# Equus caballus F6VIG9 Adenosylhomocysteinase

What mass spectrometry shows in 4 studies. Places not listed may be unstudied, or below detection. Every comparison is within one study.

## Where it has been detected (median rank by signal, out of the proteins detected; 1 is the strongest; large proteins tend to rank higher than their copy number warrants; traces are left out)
endometrium: no. 220 of 2000 (1 study)
seminal plasma: no. 310 of 550 (1 study)
myofibroblasts: no. 880 of 3200 (1 study)
yolk sac fluid: no. 420 of 660 (1 study)

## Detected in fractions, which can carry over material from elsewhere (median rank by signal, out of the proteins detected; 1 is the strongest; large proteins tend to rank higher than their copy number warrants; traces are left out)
myofibroblasts, culture medium: no. 160 of 610 (1 study)